NAT10 (RNA cytidine acetyltransferase), Neurospora crassa

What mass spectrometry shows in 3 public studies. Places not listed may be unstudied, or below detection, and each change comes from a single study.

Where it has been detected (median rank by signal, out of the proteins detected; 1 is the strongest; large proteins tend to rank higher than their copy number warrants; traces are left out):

mycelium	rank 910 of 3600 (1 study)
conidia	rank 960 of 3600 (1 study)
cultured cells	rank 990 of 3200 (2 studies, 490 to 1500)